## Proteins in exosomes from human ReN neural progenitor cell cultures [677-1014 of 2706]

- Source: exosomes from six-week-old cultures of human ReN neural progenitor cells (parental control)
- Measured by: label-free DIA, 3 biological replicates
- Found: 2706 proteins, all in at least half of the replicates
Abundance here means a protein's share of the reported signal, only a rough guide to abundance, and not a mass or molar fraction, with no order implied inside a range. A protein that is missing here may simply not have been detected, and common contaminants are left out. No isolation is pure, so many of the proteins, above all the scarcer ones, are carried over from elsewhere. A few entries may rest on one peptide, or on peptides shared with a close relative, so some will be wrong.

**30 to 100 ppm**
symbol	protein
ACAA2	3-ketoacyl-CoA thiolase, mitochondrial
ACACA	Acetyl-CoA carboxylase 1
ACOT7	Cytosolic acyl coenzyme A thioester hydrolase
ACSS3	Acyl-CoA synthetase short-chain family member 3, mitochondrial
ADAMTS15	A disintegrin and metalloproteinase with thrombospondin motifs 15
ADGRG1	Adhesion G-protein coupled receptor G1
ADRM1	Proteasomal ubiquitin receptor ADRM1
AHCYL1	S-adenosylhomocysteine hydrolase-like protein 1
ANAPC1	Anaphase-promoting complex subunit 1
ANAPC4	Anaphase-promoting complex subunit 4
ANXA4	Annexin A4
AP3B1	AP-3 complex subunit beta-1
APEX1	DNA repair nuclease/redox regulator APEX1
APLP1	Amyloid beta precursor like protein 1
APRT	Adenine phosphoribosyltransferase
ARF5	ADP-ribosylation factor 5
ARHGDIA	Rho GDP-dissociation inhibitor 1
ARIH1	E3 ubiquitin-protein ligase ARIH1
ARPC1A	Actin-related protein 2/3 complex subunit 1A
ASAH1	Acid ceramidase
ASNS	Asparagine synthetase [glutamine-hydrolyzing]
ATF7IP	Activating transcription factor 7-interacting protein 1
ATP1A2	Sodium/potassium-transporting ATPase subunit alpha-2
ATP1B2	Sodium/potassium-transporting ATPase subunit beta-2
ATP2A2	Sarcoplasmic/endoplasmic reticulum calcium ATPase 2
ATP2B4	Plasma membrane calcium-transporting ATPase 4
ATP6V1E1	V-type proton ATPase subunit E 1
BCHE	Cholinesterase
BDH2	Dehydrogenase/reductase SDR family member 6
BRCC3	Lys-63-specific deubiquitinase BRCC36
BTBD17	BTB/POZ domain-containing protein 17
C5orf22	UPF0489 protein C5orf22
CAD/CPS1	Multifunctional protein CAD
CAMK2G/CAMK2D	Calcium/calmodulin-dependent protein kinase type II subunit gamma
CAP2/CAP1	Adenylyl cyclase-associated protein 2
CBX1	Chromobox protein homolog 1
CCN1	CCN family member 1
CD276	CD276 antigen
CD2BP2	CD2 antigen cytoplasmic tail-binding protein 2
CDC37	Hsp90 co-chaperone Cdc37
CDC42	Cell division control protein 42 homolog
CDH2	Cadherin-2
CDHR1	Cadherin-related family member 1
CDK2	Cyclin-dependent kinase 2
CHL1	Neural cell adhesion molecule L1-like protein
CHMP4B	Charged multivesicular body protein 4b
CKAP4	Cytoskeleton-associated protein 4
CLUH	Clustered mitochondria protein homolog
COL10A1	Collagen alpha-1(X) chain
COPB1	Coatomer subunit beta
COPG2	Coatomer subunit gamma-2
CORO1C	Coronin-1C
CPNE3	Copine-3
CRYZ	Quinone oxidoreductase
CS	Citrate synthase, mitochondrial
CSDE1	Cold shock domain-containing protein E1
CSNK2B	Casein kinase II subunit beta
CTNNA2	Catenin alpha-2
CTNNBL1	Beta-catenin-like protein 1
CTPS1	CTP synthase 1
CTR9	RNA polymerase-associated protein CTR9 homolog
CYFIP1/CYFIP2	Cytoplasmic FMR1-interacting protein 1
DBN1	Drebrin
DDX1	ATP-dependent RNA helicase DDX1
DDX42	ATP-dependent RNA helicase DDX42
DHX15	ATP-dependent RNA helicase DHX15
DLD	Dihydrolipoyl dehydrogenase, mitochondrial
DNAJA1	DnaJ homolog subfamily A member 1
DPM1	Dolichol-phosphate mannosyltransferase subunit 1
DPP7	Dipeptidyl peptidase 2
DYNC1LI1	Cytoplasmic dynein 1 light intermediate chain 1
EDNRB	Endothelin receptor type B
EHD2	EH domain-containing protein 2
EIF1AY/EIF1AX	Eukaryotic translation initiation factor 1A, Y-chromosomal
EIF2B3	Translation initiation factor eIF2B subunit gamma
EIF2S2	Eukaryotic translation initiation factor 2 subunit 2
EIF3F	Eukaryotic translation initiation factor 3 subunit F
EIF4E	Eukaryotic translation initiation factor 4E
EIF4G1	Eukaryotic translation initiation factor 4 gamma 1
EIF5A	Eukaryotic translation initiation factor 5A-1
EIF6	Eukaryotic translation initiation factor 6
EMILIN1	EMILIN-1
EPHB3	Ephrin type-B receptor 3
ESD	S-formylglutathione hydrolase
ESYT2	Extended synaptotagmin-2
FAM169A	Soluble lamin-associated protein of 75 kDa
FARSB	Phenylalanine--tRNA ligase beta subunit
FH	Fumarate hydratase, mitochondrial
FIP1L1	Pre-mRNA 3'-end-processing factor FIP1
FKBP10	Peptidyl-prolyl cis-trans isomerase FKBP10
FKBP4	Peptidyl-prolyl cis-trans isomerase FKBP4
FREM2	FRAS1-related extracellular matrix protein 2
FYN/YES1	Tyrosine-protein kinase Fyn
FZD7	Frizzled-7
GART	Trifunctional purine biosynthetic protein adenosine-3
GBA1	Lysosomal acid glucosylceramidase
GBA3	Cytosolic beta-glucosidase
GDI2	Rab GDP dissociation inhibitor beta
GJA1	Gap junction alpha-1 protein
GNAQ	Guanine nucleotide-binding protein G(q) subunit alpha
GNPDA1	Glucosamine-6-phosphate deaminase 1
GPHN	Gephyrin
GPRC5B	G-protein coupled receptor family C group 5 member B
GPS1	COP9 signalosome complex subunit 1
GSTP1	Glutathione S-transferase P
GTF3C5	General transcription factor 3C polypeptide 5
GUSB	Beta-glucuronidase
HADHA	Trifunctional enzyme subunit alpha, mitochondrial
HADHB	Trifunctional enzyme subunit beta, mitochondrial
HDAC2	Histone deacetylase 2
HEXA	Beta-hexosaminidase subunit alpha
HLA-A	HLA class I histocompatibility antigen, A alpha chain
HNRNPA1	Heterogeneous nuclear ribonucleoprotein A1
HNRNPA3	Heterogeneous nuclear ribonucleoprotein A3
HNRNPDL/HNRNPD	Heterogeneous nuclear ribonucleoprotein D-like
HNRNPF	Heterogeneous nuclear ribonucleoprotein F
HNRNPH1/HNRNPF	Heterogeneous nuclear ribonucleoprotein H
HNRNPL	Heterogeneous nuclear ribonucleoprotein L
HNRNPM	Heterogeneous nuclear ribonucleoprotein M
HNRNPUL1	Heterogeneous nuclear ribonucleoprotein U-like protein 1
IDS	Iduronate 2-sulfatase
ILF2	Interleukin enhancer-binding factor 2
IMPDH2	Inosine-5'-monophosphate dehydrogenase 2
IQGAP1/IQGAP2	Ras GTPase-activating-like protein IQGAP1
ITGA3	Integrin alpha-3
KARS1	Lysine--tRNA ligase
KCTD5	BTB/POZ domain-containing protein KCTD5
KHDRBS1	KH domain-containing, RNA-binding, signal transduction-associated protein 1
KIF5C/KIF5B	Kinesin heavy chain isoform 5C
KIFBP	KIF-binding protein
KPNA3	Importin subunit alpha-4
LAMA2/LAMA1	Laminin subunit alpha-2
LEO1	RNA polymerase-associated protein LEO1
LLGL1	Lethal(2) giant larvae protein homolog 1
LMAN2	Vesicular integral-membrane protein VIP36
LNPK	Endoplasmic reticulum junction formation protein lunapark
LRRC59	Leucine-rich repeat-containing protein 59
LUC7L/LUC7L2	Putative RNA-binding protein Luc7-like 1
LUC7L2	Putative RNA-binding protein Luc7-like 2
LUM	Lumican
MAPK1	Mitogen-activated protein kinase 1
MARCKSL1	MARCKS-related protein
MASP1	Mannan-binding lectin serine protease 1
MATR3	Matrin-3
MBOAT7	Membrane-bound acylglycerophosphatidylinositol O-acyltransferase MBOAT7
MCAM	Cell surface glycoprotein MUC18
MCM2	DNA replication licensing factor MCM2
ME2	NAD-dependent malic enzyme, mitochondrial
MPZL1	Myelin protein zero-like protein 1
MRTO4	mRNA turnover protein 4 homolog
MTA2/MTA1	Metastasis-associated protein MTA2
MTAP	S-methyl-5'-thioadenosine phosphorylase
MVD	Diphosphomevalonate decarboxylase
MYO18A	Unconventional myosin-XVIIIa
NCKAP1	Nck-associated protein 1
NCSTN	Nicastrin
NELL2	Protein kinase C-binding protein NELL2
NEO1	Neogenin
NLGN1/NLGN3	Neuroligin-1
NLGN3	Neuroligin-3
NME2	Nucleoside diphosphate kinase B
NOC2L	Nucleolar complex protein 2 homolog
NOL3	Nucleolar protein 3
NOP2	28S rRNA (cytosine(4447)-C(5))-methyltransferase
NPEPPS	Puromycin-sensitive aminopeptidase
NRAS/KRAS	GTPase NRas
NRP2	Neuropilin-2
NSF/SMARCE1	Vesicle-fusing ATPase
OLA1	Obg-like ATPase 1
OSBPL9	Oxysterol-binding protein-related protein 9
OTC	Ornithine transcarbamylase, mitochondrial
PABPC1	Polyadenylate-binding protein 1
PACSIN2	Protein kinase C and casein kinase substrate in neurons protein 2
PAPSS1	Bifunctional 3'-phosphoadenosine 5'-phosphosulfate synthase 1
PARP1	Poly [ADP-ribose] polymerase 1
PCCB	Propionyl-CoA carboxylase beta chain, mitochondrial
PEBP1	Phosphatidylethanolamine-binding protein 1
PES1	Pescadillo homolog
PFAS	Phosphoribosylformylglycinamidine synthase
PFKL/PFKP	ATP-dependent 6-phosphofructokinase, liver type
PFKP	ATP-dependent 6-phosphofructokinase, platelet type
PGM1	Phosphoglucomutase-1
PHPT1	14 kDa phosphohistidine phosphatase
PLPP3	Phospholipid phosphatase 3
PLXNB1	Plexin-B1
PMPCB/UQCRC1	Mitochondrial-processing peptidase subunit beta
PNMA2	Paraneoplastic antigen Ma2
PNN	Pinin
PNP	Purine nucleoside phosphorylase
POLE3	DNA polymerase epsilon subunit 3
POLR1B	DNA-directed RNA polymerase I subunit RPA2
POR	NADPH--cytochrome P450 reductase
PPA1	Inorganic pyrophosphatase
PPA2	Inorganic pyrophosphatase 2, mitochondrial
PPAT	Amidophosphoribosyltransferase
PPP1R7	Protein phosphatase 1 regulatory subunit 7
PPP2R1A	Serine/threonine-protein phosphatase 2A 65 kDa regulatory subunit A alpha isoform
PPP4R3B/PPP4R3A	Serine/threonine-protein phosphatase 4 regulatory subunit 3B
PRKAR2A	cAMP-dependent protein kinase type II-alpha regulatory subunit
PRPF31	U4/U6 small nuclear ribonucleoprotein Prp31
PRPS1	Ribose-phosphate pyrophosphokinase 1
PRPSAP2	Phosphoribosyl pyrophosphate synthase-associated protein 2
PSMB2	Proteasome subunit beta type-2
PSMD4	26S proteasome non-ATPase regulatory subunit 4
PSME3	Proteasome activator complex subunit 3
PTK7	Inactive tyrosine-protein kinase 7
PURA	Transcriptional activator protein Pur-alpha
PURB	Transcriptional regulator protein Pur-beta
PVR	Poliovirus receptor
QARS1	Glutamine--tRNA ligase
RAB10	Ras-related protein Rab-10
RAB14	Ras-related protein Rab-14
RAB1A/RAB1B	Ras-related protein Rab-1A
RAB2A	Ras-related protein Rab-2A
RAB35	Ras-related protein Rab-35
RAB5C	Ras-related protein Rab-5C
RAB6B	Ras-related protein Rab-6B
RAC1	Ras-related C3 botulinum toxin substrate 1
RALY	RNA-binding protein Raly
RAP1B	Ras-related protein Rap-1b
RNPEP	Aminopeptidase B
RP2	Protein XRP2
RPIA	Ribose-5-phosphate isomerase
RPL10	Large ribosomal subunit protein uL16
RPL13A	Large ribosomal subunit protein uL13
RPL18A	Large ribosomal subunit protein eL20
RPL23	Large ribosomal subunit protein uL14
RPL24	Large ribosomal subunit protein eL24
RPL3	Large ribosomal subunit protein uL3
RPL31	Large ribosomal subunit protein eL31
RPL36	Large ribosomal subunit protein eL36
RPL38	Large ribosomal subunit protein eL38
RPL9	Large ribosomal subunit protein uL6
RPN1	Dolichyl-diphosphooligosaccharide--protein glycosyltransferase subunit 1
RPN2	Dolichyl-diphosphooligosaccharide--protein glycosyltransferase subunit 2
RPS20	Small ribosomal subunit protein uS10
RPS27L	Ribosomal protein eS27-like
RPS5	Small ribosomal subunit protein uS7
RRM1	Ribonucleoside-diphosphate reductase large subunit
RRP9	U3 small nucleolar RNA-interacting protein 2
SAP30BP	SAP30-binding protein
SCAMP3	Secretory carrier-associated membrane protein 3
SCCPDH	Saccharopine dehydrogenase-like oxidoreductase
SDF4	45 kDa calcium-binding protein
SEC61A1	Protein transport protein Sec61 subunit alpha isoform 1
SELENBP1	Methanethiol oxidase
SETD7	Histone-lysine N-methyltransferase SETD7
SFXN1	Sideroflexin-1
SKIC8	Superkiller complex protein 8
SLC15A2	Solute carrier family 15 member 2
SLC2A1	Solute carrier family 2, facilitated glucose transporter member 1
SLC39A10	Zinc transporter ZIP10
SLC44A1	Choline transporter-like protein 1
SLC44A2	Choline transporter-like protein 2
SLC6A9	Sodium- and chloride-dependent glycine transporter 1
SLC7A1	High affinity cationic amino acid transporter 1
SLK	STE20-like serine/threonine-protein kinase
SLTM	SAFB-like transcription modulator
SMARCA4	SWI/SNF-related matrix-associated actin-dependent regulator of chromatin subfamily A member 4
SMARCA5	SWI/SNF-related matrix-associated actin-dependent regulator of chromatin subfamily A member 5
SMARCB1	SWI/SNF-related matrix-associated actin-dependent regulator of chromatin subfamily B member 1
SMARCC1	SWI/SNF complex subunit SMARCC1
SMARCC2	SWI/SNF complex subunit SMARCC2
SMC3	Structural maintenance of chromosomes protein 3
SMG1	Serine/threonine-protein kinase SMG1
SMOC1	SPARC-related modular calcium-binding protein 1
SNRPB/SNRPN	Small nuclear ribonucleoprotein-associated proteins B and B'
SNRPF	Small nuclear ribonucleoprotein F
SOD1	Superoxide dismutase [Cu-Zn]
SPTAN1	Spectrin alpha chain, non-erythrocytic 1
SPTBN1	Spectrin beta chain, non-erythrocytic 1
SRP68	Signal recognition particle subunit SRP68
SRPK2/SRPK1	SRSF protein kinase 2
SRSF2	Serine/arginine-rich splicing factor 2
SSR1	Translocon-associated protein subunit alpha
SSR4	Translocon-associated protein subunit delta
STAT1	Signal transducer and activator of transcription 1-alpha/beta
STIP1	Stress-induced-phosphoprotein 1
STOM	Stomatin
STX4	Syntaxin-4
SUMO1	Small ubiquitin-related modifier 1
SUPT5H	Transcription elongation factor SPT5
SURF4	Surfeit locus protein 4
SYNCRIP	Heterogeneous nuclear ribonucleoprotein Q
TARS1	Threonine--tRNA ligase 1, cytoplasmic
TBCD	Tubulin-specific chaperone D
TCOF1	Treacle protein
THBS1	Thrombospondin-1
TMED9	Transmembrane emp24 domain-containing protein 9
TMEM205	Transmembrane protein 205
TMEM87A	Transmembrane protein 87A
TMT1B	Thiol S-methyltransferase TMT1B
TMX1	Thioredoxin-related transmembrane protein 1
TOP2B	DNA topoisomerase 2-beta
TP53BP1	TP53-binding protein 1
TPM3/TPM2/TPM1/…	Tropomyosin alpha-3 chain
TPP1	Tripeptidyl-peptidase 1
TRAP1	Heat shock protein 75 kDa, mitochondrial
TRIM26	Tripartite motif-containing protein 26
TSG101	Tumor susceptibility gene 101 protein
TSPAN11	Tetraspanin-11
TST	Thiosulfate sulfurtransferase
TTLL12	Tubulin--tyrosine ligase-like protein 12
TTYH3	Protein tweety homolog 3
TXN	Thioredoxin
TXNDC5	Thioredoxin domain-containing protein 5
TXNL1	Thioredoxin-like protein 1
UBE2O	(E3-independent) E2 ubiquitin-conjugating enzyme
UBTF	Nucleolar transcription factor 1
UCHL1	Ubiquitin carboxyl-terminal hydrolase isozyme L1
UGGT1	UDP-glucose:glycoprotein glucosyltransferase 1
UPF2	Regulator of nonsense transcripts 2
UQCRC2	Cytochrome b-c1 complex subunit 2, mitochondrial
USP7	Ubiquitin carboxyl-terminal hydrolase 7
USP9X	Ubiquitin carboxyl-terminal hydrolase 9X
VANGL2	Vang-like protein 2
VDAC2	Non-selective voltage-gated ion channel VDAC2
WARS1	Tryptophan--tRNA ligase, cytoplasmic
WDR43	WD repeat-containing protein 43
XPO1	Exportin-1
XPO5	Exportin-5
XPO7	Exportin-7
XPOT	Exportin-T
XRCC1	DNA repair protein XRCC1
XRCC4	DNA repair protein XRCC4
XRN2	5'-3' exoribonuclease 2
Y-FGCZCont00296	P28800 SWISS-PROT:P28800 (Bos taurus) Alpha-2-antiplasmin precursor
Y-FGCZCont00317	P17697 SWISS-PROT:P17697 (Bos taurus) Clusterin precursor
Y-FGCZCont00325	Q32PI4 TREMBL:Q32PI4 (Bos taurus) Similar to complement factor I
Y-FGCZCont00328	P01044-1 SWISS-PROT:P01044-1 (Bos taurus) Isoform HMW of Kininogen-1 precursor
Y-FGCZCont00342	
Y-FGCZCont00345	P50448 SWISS-PROT:P50448 (Bos taurus) Factor XIIa inhibitor precursor
Y-FGCZCont00347	P01966 SWISS-PROT:P01966 (Bos taurus) Hemoglobin subunit alpha
Y-FGCZCont00453	ENSEMBL:ENSBTAP00000006074 (Bos taurus) 81 kDa protein
Y-FGCZCont00463	ENSEMBL:ENSBTAP00000024462 (Bos taurus) 47 kDa protein
YARS1	Tyrosine--tRNA ligase, cytoplasmic
YBX1	Y-box-binding protein 1
ZNF326	DBIRD complex subunit ZNF326